**Rbm42 – RNA-binding protein 42, Mus musculus [Q91V81]**

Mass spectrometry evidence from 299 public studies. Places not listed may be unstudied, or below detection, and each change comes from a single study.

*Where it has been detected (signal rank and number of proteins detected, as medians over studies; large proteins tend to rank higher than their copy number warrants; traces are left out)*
  hepatoma cells	#1000 of 8600 (1 study)
  ovary	#1600 of 7900 (1 study)
  fetal liver HSPCs	#1100 of 3300 (1 study)
  Th2 cells	#1600 of 7200 (1 study)
  intestinal crypts	#1300 of 4100 (1 study)
  lineage-negative bone marrow cells	#1300 of 4000 (1 study)
  mast cells	#1700 of 6600 (1 study)
  mini-oocytes	#1700 of 6000 (1 study)
  activated CD4+ T cells	#1500 of 4600 (2 studies, 1300 to 1700)
  BMA3.1A7 cells	#1700 of 5500 (1 study)
  neocortex	#1600 of 5100 (1 study)
  pancreatic cancer cells	#2000 of 7100 (1 study)
  femur	#1800 of 6200 (1 study)
  pluripotent stem cells	#1900 of 7000 (1 study)
  activated B cells	#2000 of 7800 (2 studies, 1600 to 2500)
  GT1-7 cells	#1500 of 4200 (1 study)
  CD8+ T cells	#2000 of 6600 (13 studies, middle half 1500 to 2500)
  pelvis	#1900 of 6100 (1 study)
  round spermatids	#1900 of 6100 (2 studies, 1800 to 2100)
  spleen B cells	#1900 of 5900 (2 studies)
  marginal zone B cells	#1800 of 4900 (1 study)
  splenic marginal zone B cells	#1800 of 4900 (1 study)
  spermatocytes	#2200 of 7000 (1 study)
  Neuro-2a cells	#2200 of 6900 (3 studies, 1900 to 2400)
  primary neurons	#2500 of 9200 (1 study)
  LLC cells	#1900 of 5500 (1 study)
  forearm bone	#2100 of 6400 (1 study)
  thymus	#2400 of 7900 (2 studies)
  microglia	#2100 of 6100 (6 studies, 1300 to 4100)
  cortex	#2200 of 6700 (1 study)
  activated splenocytes	#2000 of 5000 (1 study)
  blastocyst	#2000 of 5100 (2 studies, 1500 to 2500)
  testis	#2600 of 8400 (3 studies, 700 to 2700)
  retina	#2200 of 6100 (5 studies, 1400 to 4100)
  retinal progenitor cells	#2000 of 4700 (1 study)
  CD4+ T cells	#2200 of 6100 (7 studies, 720 to 3500)
  neuroblastoma tumor	#2600 of 8200 (2 studies, 2100 to 3200)
  spermatogonia	#2300 of 5900 (2 studies, 1800 to 2700)
  cytotoxic T cells	#2400 of 6600 (5 studies, 1900 to 2800)
  bone marrow pro/pre-B cells	#1900 of 4200 (1 study)
  CT26 cells	#1400 of 2100 (1 study)
  embryonic cerebral cortex	#2300 of 6200 (2 studies, 2000 to 2700)
  intestine	#2600 of 7800 (2 studies, 2200 to 3000)
  Th17 cells	#2000 of 4600 (2 studies, 1900 to 2200)
  T cells	#2300 of 6100 (3 studies, 1700 to 2800)
  ML-1 cells	#2500 of 7000 (1 study)
  KP-1 cells	#1800 of 3600 (1 study)
  preMegE bone marrow progenitors	#2000 of 4200 (1 study)
  B16 cells	#2300 of 5600 (1 study)
  KPK cells	#1900 of 3700 (1 study)
  macrophages	#2300 of 5500 (2 studies, 2200 to 2400)
  forebrain excitatory neurons	#2200 of 4700 (1 study)
  IMG microglial cells	#2900 of 7700 (2 studies, 2000 to 3700)
  neural retina	#2600 of 6200 (2 studies, 1900 to 3300)
  fibroblasts	#2600 of 6400 (2 studies, 2500 to 2800)
  CLU177 cells	#2100 of 4100 (1 study)
  proximal colon	#2600 of 5900 (1 study)
  colon	#3100 of 8800 (3 studies, 3100 to 4700)
  spleen	#3000 of 8200 (6 studies, 2700 to 3900)
  T-cell blasts	#2200 of 4100 (1 study)
  ileum	#2600 of 6100 (1 study)
  CGR8 cells	#2600 of 6000 (1 study)
  RAW264.7 cells	#2400 of 5100 (4 studies, 1200 to 3000)
  naive CD8+ T cells	#2300 of 4700 (2 studies, 2100 to 2500)
  embryo	#2600 of 5700 (1 study)
  preCFU-E bone marrow progenitors	#2300 of 4400 (1 study)
  hepatocytes	#2800 of 6600 (3 studies, 1200 to 3400)
  distal colon	#2700 of 6000 (1 study)
  peritoneal macrophages	#2900 of 6800 (1 study)
  hypothalamus	#2900 of 6800 (2 studies, 1500 to 4200)
  glomerulus	#2800 of 6300 (3 studies, 1500 to 3300)
  mIMCD-3 cells	#2400 of 4700 (1 study)
  naive CD4+ T cells	#2200 of 3800 (2 studies, 1900 to 2500)
  blood progenitor cells	#3300 of 8300 (1 study)
  immortalized bone marrow-derived macrophages	#2300 of 4200 (4 studies, 1400 to 3200)
  mammary tumor cells	#1900 of 2700 (1 study)
  muscle stem cells	#2700 of 5900 (2 studies, 2600 to 2900)
  natural killer cells	#2500 of 4600 (1 study)
  embryonic stem cells	#2700 of 5300 (19 studies, middle half 1800 to 2800)
  peritoneal mast cells	#2500 of 4700 (1 study)
  brain endothelial cells	#2900 of 6400 (2 studies, 2000 to 3900)
  J774A.1 cells	#2800 of 5900 (1 study)
  hematopoietic progenitor cells	#3000 of 6600 (1 study)
  blood basophils	#2200 of 3700 (1 study)
  lung tumor	#2600 of 5000 (2 studies, 2600 to 2700)
  skin fibroblasts	#2700 of 5400 (1 study)
  embryonic fibroblasts	#3000 of 6400 (16 studies, middle half 2700 to 3800)
  AML12 cells	#2800 of 5800 (2 studies, 2500 to 3100)
  spinal cord stem cell cultures	#3300 of 7700 (1 study)
  somites	#3200 of 7500 (1 study)
  cultured microglia	#3200 of 7000 (1 study)
  Hepa 1-6 cells	#3000 of 6100 (2 studies, 1600 to 4400)
  Hoxb8 progenitor cells	#2600 of 4800 (1 study)
  NSC-34 cells	#3100 of 6300 (1 study)
  hippocampal neurons	#3500 of 8000 (1 study)
  lung	#3100 of 6500 (8 studies, middle half 2500 to 3700)
  immortalized macrophages	#2700 of 4900 (1 study)
  NIH-3T3 cells	#2900 of 5300 (6 studies, 1700 to 3700)
  intestinal organoids	#2900 of 5300 (2 studies, 2700 to 3100)
  bEnd.3 cells	#2900 of 5300 (2 studies, 2800 to 3000)
  anterior presomitic mesoderm	#3500 of 7500 (1 study)
  lymph node T cells	#3400 of 7000 (1 study)
  bone marrow monocytes	#2600 of 4100 (1 study)
  bone marrow inflammatory monocytes	#3300 of 6700 (1 study)
  Ba/F3 cells	#3100 of 5700 (1 study)
  cortical GFP-negative cells	#2800 of 4700 (1 study)
  pancreatic epithelial cells	#3000 of 5400 (1 study)
  N9 microglia	#3300 of 6300 (1 study)
  B cells	#2900 of 4700 (2 studies, 2400 to 3300)
  AML cells	#3100 of 5600 (1 study)
  γδT17 cells	#3300 of 6100 (1 study)
  head	#3200 of 5800 (1 study)
  gastruloids	#3000 of 5000 (1 study)
  bone marrow-derived macrophages	#3400 of 6300 (5 studies, 2000 to 3400)
  pancreas	#3700 of 7400 (2 studies, 3000 to 4300)
  MEF cells	#3100 of 5100 (1 study)
  late 2-cell embryo	#3100 of 5200 (2 studies, 2600 to 3600)
  calvaria	#2900 of 4600 (1 study)
  small cell lung cancer cells	#3300 of 5700 (1 study)
  lung fibroblasts	#3700 of 7100 (1 study)
  intestinal epithelial cells	#3700 of 7300 (1 study)
  MutuDC cells	#3500 of 6400 (1 study)
  kidney tubules	#3500 of 6600 (1 study)
  kidney glomerulus	#4100 of 8800 (1 study)
  LM3 cells	#3300 of 5800 (1 study)
  colon epithelium (Mus musculus with Citrobacter rodentium)	#3500 of 6300 (1 study)
  posterior presomitic mesoderm	#3800 of 7400 (1 study)
  spinal cord neural stem cells	#3300 of 5400 (1 study)
  hippocampus	#3700 of 6800 (3 studies, 2300 to 4700)
  bone marrow neutrophils	#3000 of 4200 (1 study)
  cortical neurons	#3700 of 6500 (4 studies, 2900 to 5500)
  soleus muscle	#3000 of 4200 (1 study)
  cardiac outflow tract	#3600 of 6200 (1 study)
  primary myoblasts	#3300 of 5000 (2 studies, 2800 to 3700)
  BV-2 cells	#3600 of 6200 (3 studies, 2100 to 4100)
  cancer-associated fibroblasts	#3400 of 5500 (1 study)
  liver	#3800 of 6600 (23 studies, middle half 3000 to 4300)
  skeletal muscle	#4100 of 7500 (2 studies, 3400 to 4900)
  astrocytes	#3900 of 6800 (2 studies, 3000 to 4900)
  blood myeloid cells	#3700 of 6000 (1 study)
  peritoneal exudate cells	#3300 of 4700 (1 study)
  adipose tissue	#3900 of 6500 (1 study)
  tenocytes	#3800 of 6200 (1 study)
  kidney	#4100 of 7000 (6 studies, 2800 to 5900)
  cerebellum	#3800 of 6000 (5 studies, 1700 to 4700)
  B16-F10 cells	#4300 of 7400 (1 study)
  gonadal white adipocytes	#4300 of 7600 (1 study)
  heart	#3700 of 5500 (3 studies, 2700 to 3700)
  pancreatic islets	#4200 of 7200 (4 studies, 3700 to 5600)
  diaphragm	#3900 of 6100 (1 study)
  brain	#4300 of 7200 (10 studies, middle half 3700 to 5000)
  liver sinusoidal endothelial cells	#4100 of 6500 (1 study)
  paw skin	#4200 of 6900 (2 studies, 3800 to 4700)
  prefrontal cortex	#4100 of 6400 (1 study)
  cortical astrocytes	#4100 of 6500 (1 study)
  colon epithelial cells	#4300 of 6800 (3 studies, 3000 to 5300)
  C2C12 cells	#4400 of 7200 (1 study)
  splenic red pulp macrophages	#4200 of 6400 (1 study)
  cerebral cortex	#4400 of 7000 (4 studies, 3700 to 5600)
  embryo head	#4600 of 7400 (1 study)
  forebrain	#4700 of 7600 (1 study)
  MIN6 cells	#5000 of 8300 (1 study)
  glomeruli	#5800 of 9700 (1 study)
  thalamus	#5800 of 8800 (1 study)
  striatum	#6000 of 8800 (1 study)
  visceral adipose tissue	#6100 of 8700 (1 study)

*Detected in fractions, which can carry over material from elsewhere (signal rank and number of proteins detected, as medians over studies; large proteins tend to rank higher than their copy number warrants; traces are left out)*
  C2C12 cells, nucleus	#660 of 5800 (1 study)
  liver, pericentric heterochromatin	#480 of 2100 (1 study)
  pluripotent stem cells, chromatin	#860 of 5600 (1 study)
  liver, nucleus	#630 of 2800 (1 study)
  embryonic stem cells, nucleus	#990 of 6700 (1 study)
  brain, nucleus	#760 of 3100 (1 study)
  iKras PDAC cells, RNA-bound proteins (OOPS interface)	#650 of 2200 (1 study)
  embryonic stem cells, chromatin	#1300 of 7900 (1 study)
  embryonic stem cells, nuclear extract	#1100 of 3800 (1 study)

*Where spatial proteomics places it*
  nucleus, non-chromatin	E14TG2a cells

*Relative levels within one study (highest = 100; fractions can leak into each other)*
  blastocyst 100, morula 72, 8-cell embryo 63, 4-cell embryo 52, down to MII oocytes 24
  microglia 100, cultured microglia 34, BV-2 cells 25
  cerebellum 100, hippocampus 47, cerebral cortex 41
  paw skin 100, dorsal root ganglion 26, dorsal spinal cord 18
  fractions of neural stem cells: nucleus 100, whole 46, cytosol 46

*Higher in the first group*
  primary B cells from mouse lymph nodes, activated in culture | LPS + IL-4 stimulation vs naive | 2.4x (n=3)
  B cells purified from lymph nodes of adult C57BL/6 mice | anti-CD40 (40 h) vs naive | 1.6x (n=3)
  blastocysts from C57BL/6J female x PWK/PhJ male mice, cultured in vitro from 8-cell embryos vs full-grown oocytes of C57BL/6J female mice | blastocyst vs full-grown oocyte | quantified only in Blastocyst (n=2)
  mouse embryonic stem cell-derived gastruloids | 120 h vs 0 h | 1.6x (n=3)
  intestinal epithelial cells isolated from the colon of mice | wild-type Citrobacter rodentium infection vs uninfected | 1.5x (n=2)
  mouse oocytes and preimplantation embryos | late 2-cell embryo vs late 1-cell embryo | 1.5x (n=3)
  distant normal liver tissue of mice with hepatocellular carcinoma | HCC recurrence vs no recurrence | 1.6x (n=7)
  mouse NIH-3T3 fibroblasts | valinomycin vs vehicle | 1.5x (n=3)

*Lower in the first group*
  B cells purified from lymph nodes of adult C57BL/6 mice | anti-CD40 + IL-4 (40 h) vs naive | 1.8x (n=3)
  B cells purified from lymph nodes of adult C57BL/6 mice | anti-IgM + IL-4 (40 h) vs naive | 1.8x (n=3)
  single pre-implantation mouse embryos | FOXO inhibitor vs none, both with L-carnitine under mTOR inhibitor for 5 days | 1.7x (n=5)
  membrane fraction of bone marrow cells from INR leukemic mice cultured ex vivo | methyl beta-cyclodextrin (6 h) vs vehicle | 2.5x (n=3)
  membrane fraction of bone marrow cells from INR leukemic mice cultured ex vivo | methyl beta-cyclodextrin (24 h) vs vehicle | 1.8x (n=3)
  EpCAM+ colonic epithelial cells sorted from distal colon of C57BL/6 mice | C. rodentium-attached vs non-attached cells, CRM12 infection at 6 dpi | 1.3x (n=3)
  mini-gut organoids grown from mouse Lgr5+ intestinal stem cells in Matrigel | differentiated enterocyte-like state (Wnt inhibition with IWP-2) vs crypt-like state (Wnt stimulation with CHIR99021) | 1.8x (n=3)
  mini-gut organoids grown in Matrigel from mouse Lgr5+ intestinal stem cells | differentiated (Wnt inhibition, IWP-2) vs crypt-like (Wnt stimulation, CHIR99021) | 1.7x (n=3)
  kidney of C57BL/6J mice | 4 weeks vs 1 week of age | 1.6x (n=10)
  macrophages differentiated in culture from mouse Hoxb8 progenitors with M-CSF | poly(I:C) (10 µg/ml, 24 h) vs untrained | 1.5x (n=4)
  neocortex lysate of CD-1 mice | E15.5 vs E14 | 1.5x (n=3)
  pancreatic islets of female mice | beta-cell Vps41 knockout vs floxed control | 1.8x (n=3)
  primary hepatocytes isolated from liver of adult male C57BL/6NTac mice and 2D-cultured vs liver of adult male C57BL/6NTac mice | 24 h 2D culture of primary hepatocytes vs whole liver | 1.6x (n=8)

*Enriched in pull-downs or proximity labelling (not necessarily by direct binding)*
  anti-HA pull-downs from mouse B3 pre-B cells | HA-IKZF1 wild-type pull-down vs control cells pull-down | quantified only in IKZF1 wild type (n=3)
  chromatin immunoprecipitates from formaldehyde-crosslinked lung of C57BL/6N mice | HOXA5 pull-down vs IgG control | quantified only in HOXA5 (n=4)

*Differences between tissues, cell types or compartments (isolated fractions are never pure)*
  Mus musculus nuclear extract | lung vs liver, ZT7 | 2.6x lower (n=3)
  mouse neural stem cells | nucleus vs whole cell input | 2.2x higher (n=4)
  mouse neural stem cells | nucleus vs cytosol | 2.1x higher (n=4)
  Mus musculus T-cell blasts | TIS vs parental cell lysate | quantified only in CD4 T cells (n=3)
  Mus musculus T-cell blasts | exosomes vs parental cell lysate | quantified only in CD8 T cells (n=3)

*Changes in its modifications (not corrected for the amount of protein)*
  S133 phosphorylation (Q91V81): mouse Ba/F3 pro-B cells expressing JAK2 V617F | Ybx1 shRNA knockdown vs non-targeting shRNA | 10x higher (n=4)
  S133 phosphorylation (Q91V81): hippocampus of adult male C57BL/6N mice | pilocarpine-induced status epilepticus vs mock treatment, both 4 h after, diazepam given to both | 2.3x higher (n=4)
  S133 phosphorylation (Q91V81): mouse NIH3T3 cell clones stably expressing human Erk1 | day 3 vs day 1 after plating, wild-type Erk1 | 4.2x lower (n=3)
  S133 phosphorylation (Q91V81): mouse NIH3T3 cell clones stably expressing human Erk1 | day 3 vs day 1 after plating, Erk1 R84S | 2.8x lower (n=3)